Proteome of normal colonic mucosa microdissected from human colorectal cancer FFPE specimens (rows 1–368 of 4423)

Regions of normal mucosa were microdissected from archived formalin-fixed, paraffin-embedded colon tissue of colorectal cancer patients. The tissue was first anchored into a swellable hydrogel and expanded, which physically enlarges it so that small regions can be cut out precisely. Proteins were digested within the gel on a filter tip and measured by label-free data-independent acquisition.

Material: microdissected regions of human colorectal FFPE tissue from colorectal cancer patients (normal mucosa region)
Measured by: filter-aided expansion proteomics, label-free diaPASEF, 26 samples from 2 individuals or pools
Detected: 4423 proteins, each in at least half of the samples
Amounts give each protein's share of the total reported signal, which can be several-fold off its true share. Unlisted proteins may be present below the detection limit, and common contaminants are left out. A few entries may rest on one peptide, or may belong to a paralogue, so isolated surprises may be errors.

gene,description,amount (%)
ACTB,"Actin, cytoplasmic 1",1.6
ALB,Albumin,1.4
H4C1,Histone H4,1.1
H2BC1,Histone H2B type 1-A,1
H3-3A,Histone H3.3,0.99
H1-4,Histone H1.4,0.95
LGALS4,Galectin-4,0.83
KRT8,"Keratin, type II cytoskeletal 8",0.8
KRT19,"Keratin, type I cytoskeletal 19",0.77
S100A6,Protein S100-A6,0.77
IGHA1,Immunoglobulin heavy constant alpha 1,0.76
H2AZ1,Histone H2A.Z,0.73
PKM,Pyruvate kinase PKM,0.7
H1-1,Histone H1.1,0.69
FCGBP,IgGFc-binding protein,0.63
COL1A2,Collagen alpha-2(I) chain,0.6
SLC25A5,ADP/ATP translocase 2,0.53
RPS27A,Ubiquitin-ribosomal protein eS31 fusion protein,0.51
EEF1A1,Elongation factor 1-alpha 1,0.5
HSPA5,Endoplasmic reticulum chaperone BiP,0.48
CLCA1,Calcium-activated chloride channel regulator 1,0.47
IGHG2,Immunoglobulin heavy constant gamma 2,0.43
HSP90B1,Endoplasmin,0.4
ANXA2,Annexin A2,0.4
COL1A1,Collagen alpha-1(I) chain,0.38
EEF2,Elongation factor 2,0.38
LDHA,L-lactate dehydrogenase A chain,0.36
ALDOA,Fructose-bisphosphate aldolase A,0.35
GAPDH,Glyceraldehyde-3-phosphate dehydrogenase,0.33
HNRNPC,Heterogeneous nuclear ribonucleoproteins C1/C2,0.32
P0DOX5,Immunoglobulin gamma-1 heavy chain,0.32
LMNA,Prelamin-A/C,0.31
KRT18,"Keratin, type I cytoskeletal 18",0.31
HSPD1,"60 kDa heat shock protein, mitochondrial",0.3
PPIB,Peptidyl-prolyl cis-trans isomerase B,0.29
TUFM,"Elongation factor Tu, mitochondrial",0.28
HBA1,Hemoglobin subunit alpha,0.28
PDIA3,Protein disulfide-isomerase A3,0.28
RPL8,Large ribosomal subunit protein uL2,0.27
YWHAG,14-3-3 protein gamma,0.27
H1-0,Histone H1.0,0.27
COL6A3,Collagen alpha-3(VI) chain,0.26
LGALS3,Galectin-3,0.26
VIM,Vimentin,0.26
MYH9,Myosin-9,0.26
MDH2,"Malate dehydrogenase, mitochondrial",0.25
SLC25A3,Solute carrier family 25 member 3,0.25
TXNDC5,Thioredoxin domain-containing protein 5,0.25
H1-5,Histone H1.5,0.24
ATP5F1A,"ATP synthase F(1) complex subunit alpha, mitochondrial",0.23
IGKV3-7,Probable non-functional immunoglobulin kappa variable 3-7,0.22
TUBA1B,Tubulin alpha-1B chain,0.21
SPATA20,Spermatogenesis-associated protein 20,0.2
CLIC1,Chloride intracellular channel protein 1,0.2
MUC2,Mucin-2,0.19
AKAP13,A-kinase anchor protein 13,0.19
YWHAE,14-3-3 protein epsilon,0.19
MYL6,Myosin light polypeptide 6,0.19
IGKV3-20,Immunoglobulin kappa variable 3-20,0.19
ENO1,Alpha-enolase,0.19
TUBA4A,Tubulin alpha-4A chain,0.18
RRBP1,Ribosome-binding protein 1,0.18
HBB,Hemoglobin subunit beta,0.18
HSPA8,Heat shock cognate 71 kDa protein,0.18
HNRNPU,Heterogeneous nuclear ribonucleoprotein U,0.18
H2BC12L,Histone H2B type F-S,0.18
WDR1,WD repeat-containing protein 1,0.18
GOT2,"Aspartate aminotransferase, mitochondrial",0.18
MACROH2A1,Core histone macro-H2A.1,0.18
FBN1,Fibrillin-1,0.17
ANXA5,Annexin A5,0.17
RPL4,Large ribosomal subunit protein uL4,0.17
MYH11,Myosin-11,0.17
RPL31,Large ribosomal subunit protein eL31,0.17
RPL15,Large ribosomal subunit protein eL15,0.17
COL14A1,Collagen alpha-1(XIV) chain,0.17
HSP90AA1,Heat shock protein HSP 90-alpha,0.17
SPTBN1,"Spectrin beta chain, non-erythrocytic 1",0.17
ARPC3,Actin-related protein 2/3 complex subunit 3,0.16
ACTA1,"Actin, alpha skeletal muscle",0.16
DSP,Desmoplakin,0.16
NCL,Nucleolin,0.16
PSME1,Proteasome activator complex subunit 1,0.16
RPS2,Small ribosomal subunit protein uS5,0.16
MEIOC,Meiosis-specific coiled-coil domain-containing protein MEIOC,0.15
MSN,Moesin,0.15
DEFA1,Neutrophil defensin 1,0.15
SH3BGRL3,SH3 domain-binding glutamic acid-rich-like protein 3,0.15
GPI,Glucose-6-phosphate isomerase,0.15
ITLN1,Intelectin-1,0.15
COL3A1,Collagen alpha-1(III) chain,0.15
COX5A,"Cytochrome c oxidase subunit 5A, mitochondrial",0.14
H2AC21,Histone H2A type 2-B,0.14
GSN,Gelsolin,0.14
COPB2,Coatomer subunit beta',0.14
CKB,Creatine kinase B-type,0.14
RPS13,Small ribosomal subunit protein uS15,0.14
ADH1B,All-trans-retinol dehydrogenase [NAD(+)] ADH1B,0.14
CFL1,Cofilin-1,0.14
EEF1G,Elongation factor 1-gamma,0.13
RPS25,Small ribosomal subunit protein eS25,0.13
RPS9,Small ribosomal subunit protein uS4,0.13
PPIA,Peptidyl-prolyl cis-trans isomerase A,0.13
COL6A2,Collagen alpha-2(VI) chain,0.13
RPL13,Large ribosomal subunit protein eL13,0.13
ASS1,Argininosuccinate synthase,0.13
PRDX1,Peroxiredoxin-1,0.13
IDH2,"Isocitrate dehydrogenase [NADP], mitochondrial",0.13
RPS4X,"Small ribosomal subunit protein eS4, X isoform",0.13
COL6A1,Collagen alpha-1(VI) chain,0.12
FLNA,Filamin-A,0.12
TPI1,Triosephosphate isomerase,0.12
IQGAP1,Ras GTPase-activating-like protein IQGAP1,0.12
RPS26,Small ribosomal subunit protein eS26,0.12
EPX,Eosinophil peroxidase,0.12
GDI2,Rab GDP dissociation inhibitor beta,0.12
CORO1A,Coronin-1A,0.12
PSMA4,Proteasome subunit alpha type-4,0.12
COL4A2,Collagen alpha-2(IV) chain,0.12
RPL6,Large ribosomal subunit protein eL6,0.12
YWHAZ,14-3-3 protein zeta/delta,0.12
GANAB,Neutral alpha-glucosidase AB,0.12
COX5B,"Cytochrome c oxidase subunit 5B, mitochondrial",0.12
UGDH,UDP-glucose 6-dehydrogenase,0.12
HSPG2,Basement membrane-specific heparan sulfate proteoglycan core protein,0.11
UQCRC1,"Cytochrome b-c1 complex subunit 1, mitochondrial",0.11
ATP1A1,Sodium/potassium-transporting ATPase subunit alpha-1,0.11
HSP90AB1,Heat shock protein HSP 90-beta,0.11
FABP5,Fatty acid-binding protein 5,0.11
AKR1A1,Aldo-keto reductase family 1 member A1,0.11
PFN1,Profilin-1,0.11
CS,"Citrate synthase, mitochondrial",0.11
SURF4,Surfeit locus protein 4,0.11
IGKV3-11,Immunoglobulin kappa variable 3-11,0.1
AHCY,Adenosylhomocysteinase,0.1
EZR,Ezrin,0.1
CCT8,T-complex protein 1 subunit theta,0.1
ETFB,Electron transfer flavoprotein subunit beta,0.1
HADHB,"Trifunctional enzyme subunit beta, mitochondrial",0.1
ANXA6,Annexin A6,0.1
RAB1A,Ras-related protein Rab-1A,0.1
HSPA1A,Heat shock 70 kDa protein 1A,0.1
MVP,Major vault protein,0.1
RPL10A,Large ribosomal subunit protein uL1,0.1
ATP5F1B,"ATP synthase F(1) complex subunit beta, mitochondrial",0.1
UQCRFS1,"Cytochrome b-c1 complex subunit Rieske, mitochondrial",0.1
MIOX,Inositol oxygenase,0.099
IGLC3,Immunoglobulin lambda constant 3,0.099
IDH1,Isocitrate dehydrogenase [NADP] cytoplasmic,0.098
ACTN4,Alpha-actinin-4,0.098
ETHE1,"Persulfide dioxygenase ETHE1, mitochondrial",0.098
TSPO,Translocator protein,0.097
LMNB2,Lamin-B2,0.096
HNRNPK,Heterogeneous nuclear ribonucleoprotein K,0.096
ATP5F1E,"ATP synthase F(1) complex subunit epsilon, mitochondrial",0.096
P4HB,Protein disulfide-isomerase,0.096
RPN1,Dolichyl-diphosphooligosaccharide--protein glycosyltransferase subunit 1,0.095
MZB1,Marginal zone B- and B1-cell-specific protein,0.095
SRSF4,Serine/arginine-rich splicing factor 4,0.095
RPS15A,Small ribosomal subunit protein uS8,0.095
RALY,RNA-binding protein Raly,0.094
S100A11,Protein S100-A11,0.094
SRI,Sorcin,0.094
VDAC2,Non-selective voltage-gated ion channel VDAC2,0.094
COX4I1,"Cytochrome c oxidase subunit 4 isoform 1, mitochondrial",0.094
COL4A3,Collagen alpha-3(IV) chain,0.094
COL4A1,Collagen alpha-1(IV) chain,0.093
PRG3,Proteoglycan 3,0.092
CDC37,Hsp90 co-chaperone Cdc37,0.092
SELENBP1,Methanethiol oxidase,0.092
H1-2,Histone H1.2,0.092
RPS11,Small ribosomal subunit protein uS17,0.091
LMAN1,Protein ERGIC-53,0.091
ALDH1A1,Aldehyde dehydrogenase 1A1,0.091
RAN,GTP-binding nuclear protein Ran,0.09
PLEC,Plectin,0.09
PDIA4,Protein disulfide-isomerase A4,0.09
LDHB,L-lactate dehydrogenase B chain,0.09
RAC1,Ras-related C3 botulinum toxin substrate 1,0.089
RPS3A,Small ribosomal subunit protein eS1,0.089
AK2,"Adenylate kinase 2, mitochondrial",0.089
RARS1,"Arginine--tRNA ligase, cytoplasmic",0.087
AOC3,Amine oxidase [copper-containing] 3,0.087
RHOA,Transforming protein RhoA,0.087
CNDP2,Cytosolic non-specific dipeptidase,0.087
RPSA,Small ribosomal subunit protein uS2,0.087
DDAH1,"N(G),N(G)-dimethylarginine dimethylaminohydrolase 1",0.087
ACAT1,"Acetyl-CoA acetyltransferase, mitochondrial",0.085
HNRNPA2B1,Heterogeneous nuclear ribonucleoproteins A2/B1,0.085
RPS16,Small ribosomal subunit protein uS9,0.083
MAGT1,Dolichyl-diphosphooligosaccharide--protein glycosyltransferase subunit MAGT1,0.083
H2AC18,Histone H2A type 2-A,0.082
EPRS1,Bifunctional glutamate/proline--tRNA ligase,0.081
DLAT,"Dihydrolipoyllysine-residue acetyltransferase component of pyruvate dehydrogenase complex, mitochondrial",0.081
RPL12,Large ribosomal subunit protein uL11,0.081
RPS5,Small ribosomal subunit protein uS7,0.081
RPS18,Small ribosomal subunit protein uS13,0.08
PGK1,Phosphoglycerate kinase 1,0.08
VCP,Transitional endoplasmic reticulum ATPase,0.08
ALDH2,"Aldehyde dehydrogenase, mitochondrial",0.08
MAOB,Amine oxidase [flavin-containing] B,0.08
EMILIN1,EMILIN-1,0.079
DLD,"Dihydrolipoyl dehydrogenase, mitochondrial",0.079
ACTR3,Actin-related protein 3,0.079
RPS7,Small ribosomal subunit protein eS7,0.079
PGAM1,Phosphoglycerate mutase 1,0.078
FLNB,Filamin-B,0.078
RPL10,Large ribosomal subunit protein uL16,0.077
P0DOX2,Immunoglobulin alpha-2 heavy chain,0.077
RPL19,Large ribosomal subunit protein eL19,0.076
CTSD,Cathepsin D,0.076
LRPPRC,"Leucine-rich PPR motif-containing protein, mitochondrial",0.075
PCBP1,Poly(rC)-binding protein 1,0.075
RAB13,Ras-related protein Rab-13,0.075
EEF1D,Elongation factor 1-delta,0.074
GNB1,Guanine nucleotide-binding protein G(I)/G(S)/G(T) subunit beta-1,0.074
APOA1,Apolipoprotein A-I,0.074
MTCH2,Mitochondrial carrier homolog 2,0.074
SPTAN1,"Spectrin alpha chain, non-erythrocytic 1",0.074
PHB2,Prohibitin-2,0.073
PDLIM1,PDZ and LIM domain protein 1,0.073
HNRNPM,Heterogeneous nuclear ribonucleoprotein M,0.073
TAGLN2,Transgelin-2,0.073
RPS14,Small ribosomal subunit protein uS11,0.072
ACTN1,Alpha-actinin-1,0.072
PRG2,Bone marrow proteoglycan,0.072
XRCC5,X-ray repair cross-complementing protein 5,0.072
CTTN,Src substrate cortactin,0.071
DYNC1H1,Cytoplasmic dynein 1 heavy chain 1,0.071
UBA1,Ubiquitin-like modifier-activating enzyme 1,0.07
ADH7,All-trans-retinol dehydrogenase [NAD(+)] ADH7,0.07
PFKP,"ATP-dependent 6-phosphofructokinase, platelet type",0.07
JUP,Junction plakoglobin,0.07
MYO1D,Unconventional myosin-Id,0.07
CBR1,Carbonyl reductase [NADPH] 1,0.07
HK1,Hexokinase-1,0.07
TALDO1,Transaldolase,0.069
DHX9,ATP-dependent RNA helicase A,0.069
MYL9,Myosin regulatory light polypeptide 9,0.069
PRDX5,"Peroxiredoxin-5, mitochondrial",0.069
VIL1,Villin-1,0.069
SEC11C,Signal peptidase complex catalytic subunit SEC11C,0.068
PYGB,"Glycogen phosphorylase, brain form",0.068
SDHA,"Succinate dehydrogenase [ubiquinone] flavoprotein subunit, mitochondrial",0.068
TPM4,Tropomyosin alpha-4 chain,0.068
PSMA1,Proteasome subunit alpha type-1,0.067
BDH1,"D-beta-hydroxybutyrate dehydrogenase, mitochondrial",0.067
CNN1,Calponin-1,0.067
EFHD2,EF-hand domain-containing protein D2,0.067
PDHA1,"Pyruvate dehydrogenase E1 component subunit alpha, somatic form, mitochondrial",0.067
PSME2,Proteasome activator complex subunit 2,0.066
TUBB,Tubulin beta chain,0.066
IRS2,Insulin receptor substrate 2,0.066
HSPE1,"10 kDa heat shock protein, mitochondrial",0.066
EEF1B2,Elongation factor 1-beta,0.066
YWHAB,14-3-3 protein beta/alpha,0.066
CAPN1,Calpain-1 catalytic subunit,0.065
IMMT,MICOS complex subunit MIC60,0.065
NAP1L4,Nucleosome assembly protein 1-like 4,0.065
TGFBI,Transforming growth factor-beta-induced protein ig-h3,0.065
ARF1,ADP-ribosylation factor 1,0.064
PRKCSH,Glucosidase 2 subunit beta,0.064
PRDX2,Peroxiredoxin-2,0.064
GSTO1,Glutathione S-transferase omega-1,0.064
VPS35,Vacuolar protein sorting-associated protein 35,0.064
POSTN,Periostin,0.064
RPL3,Large ribosomal subunit protein uL3,0.064
TUBB4B,Tubulin beta-4B chain,0.064
RACK1,Small ribosomal subunit protein RACK1,0.063
RPL18,Large ribosomal subunit protein eL18,0.063
HADHA,"Trifunctional enzyme subunit alpha, mitochondrial",0.062
RAB11B,Ras-related protein Rab-11B,0.062
SPCS2,Signal peptidase complex subunit 2,0.062
EIF4A1,Eukaryotic initiation factor 4A-I,0.062
NIPSNAP2,Protein NipSnap homolog 2,0.062
PGM1,Phosphoglucomutase-1,0.062
RPL27A,Large ribosomal subunit protein uL15,0.062
CA1,Carbonic anhydrase 1,0.062
A2M,Alpha-2-macroglobulin,0.062
ADH1C,Alcohol dehydrogenase 1C,0.062
ACADVL,"Very long-chain specific acyl-CoA dehydrogenase, mitochondrial",0.062
PEBP1,Phosphatidylethanolamine-binding protein 1,0.062
CAND1,Cullin-associated NEDD8-dissociated protein 1,0.061
NPM1,Nucleophosmin,0.061
ACAA2,"3-ketoacyl-CoA thiolase, mitochondrial",0.061
ME2,"NAD-dependent malic enzyme, mitochondrial",0.061
SND1,Staphylococcal nuclease domain-containing protein 1,0.061
HMGB1,High mobility group protein B1,0.06
NUTM1,NUT family member 1,0.06
SERPINA1,Alpha-1-antitrypsin,0.06
CTNNA1,Catenin alpha-1,0.06
XRCC6,X-ray repair cross-complementing protein 6,0.06
ACTR1A,Alpha-centractin,0.06
DDX39B,Spliceosome RNA helicase DDX39B,0.06
MYO1C,Unconventional myosin-Ic,0.06
CLTC,Clathrin heavy chain 1,0.06
HSPA9,"Stress-70 protein, mitochondrial",0.059
HSPB1,Heat shock protein beta-1,0.059
AGR2,Anterior gradient protein 2 homolog,0.059
DOT1L,"Histone-lysine N-methyltransferase, H3 lysine-79 specific",0.059
PRKDC,DNA-dependent protein kinase catalytic subunit,0.059
COX6C,Cytochrome c oxidase subunit 6C,0.059
MYH14,Myosin-14,0.059
NONO,Non-POU domain-containing octamer-binding protein,0.059
RPL35A,Large ribosomal subunit protein eL33,0.058
IGHV3-72,Immunoglobulin heavy variable 3-72,0.058
PPA1,Inorganic pyrophosphatase,0.057
VCL,Vinculin,0.057
LIMA1,LIM domain and actin-binding protein 1,0.057
VDAC1,Non-selective voltage-gated ion channel VDAC1,0.057
DEK,Protein DEK,0.057
COL18A1,Collagen alpha-1(XVIII) chain,0.057
TUBB4A,Tubulin beta-4A chain,0.057
ACO2,"Aconitate hydratase, mitochondrial",0.056
ST6GALNAC1,"Alpha-N-acetylgalactosaminide alpha-2,6-sialyltransferase 1",0.056
MDH1,"Malate dehydrogenase, cytoplasmic",0.056
MAP2K5,Dual specificity mitogen-activated protein kinase kinase 5,0.056
AHNAK,Neuroblast differentiation-associated protein AHNAK,0.056
RPL29,Large ribosomal subunit protein eL29,0.056
CEP170B,Centrosomal protein of 170 kDa protein B,0.055
PRKACA,cAMP-dependent protein kinase catalytic subunit alpha,0.055
CDH17,Cadherin-17,0.055
SOD2,"Superoxide dismutase [Mn], mitochondrial",0.055
MT-CO2,Cytochrome c oxidase subunit 2,0.055
COPA,Coatomer subunit alpha,0.054
STOM,Stomatin,0.054
NANS,N-acetylneuraminate-9-phosphate synthase,0.054
HYOU1,Hypoxia up-regulated protein 1,0.054
ANXA4,Annexin A4,0.054
ABHD14B,Putative protein-lysine deacylase ABHD14B,0.054
ATP5PB,"ATP synthase peripheral stalk subunit b, mitochondrial",0.054
ANXA1,Annexin A1,0.054
TKT,Transketolase,0.053
RPL34,Large ribosomal subunit protein eL34,0.053
TST,Thiosulfate sulfurtransferase,0.053
ARHGDIB,Rho GDP-dissociation inhibitor 2,0.053
RPS3,Small ribosomal subunit protein uS3,0.053
IGLV7-46,Immunoglobulin lambda variable 7-46,0.053
KHSRP,Far upstream element-binding protein 2,0.052
GLUD1,"Glutamate dehydrogenase 1, mitochondrial",0.052
ESD,S-formylglutathione hydrolase,0.052
RPN2,Dolichyl-diphosphooligosaccharide--protein glycosyltransferase subunit 2,0.052
SLC25A24,Mitochondrial adenyl nucleotide antiporter SLC25A24,0.052
SERPINA3,Alpha-1-antichymotrypsin,0.052
PTPN20,Tyrosine-protein phosphatase non-receptor type 20,0.051
LASP1,LIM and SH3 domain protein 1,0.051
DES,Desmin,0.051
TMEM63A,Mechanosensitive cation channel TMEM63A,0.051
ARCN1,Coatomer subunit delta,0.051
NCKAP1,Nck-associated protein 1,0.051
RAP1B,Ras-related protein Rap-1b,0.051
BSG,Basigin,0.051
COL11A1,Collagen alpha-1(XI) chain,0.051
P0DOX8,Immunoglobulin lambda-1 light chain,0.05
OGDH,2-oxoglutarate dehydrogenase complex component E1,0.05
CAST,Calpastatin,0.05
DDT,D-dopachrome decarboxylase,0.05
SLC25A1,"Tricarboxylate transport protein, mitochondrial",0.05
TXN,Thioredoxin,0.05
GMDS,"GDP-mannose 4,6 dehydratase",0.05
LBR,Delta(14)-sterol reductase LBR,0.05
TPSB2,Tryptase beta-2,0.05
NME2,Nucleoside diphosphate kinase B,0.05
AKR1C1,Aldo-keto reductase family 1 member C1,0.049
IMPDH2,Inosine-5'-monophosphate dehydrogenase 2,0.049
C3,Complement C3,0.049
CAPZB,F-actin-capping protein subunit beta,0.049
TF,Serotransferrin,0.049

Besides abundant actin, histones and keratins 8, 18 and 19, the top includes goblet-cell mucus proteins such as FCGBP and CLCA1 and the intestinal lectin galectin-4, as expected for colonic epithelium. Immunoglobulin A heavy chain reflects plasma cells of the lamina propria, while albumin, hemoglobin and type I and VI collagens come from blood and stroma within the dissected regions. The 26 replicates are regions taken from only two patients.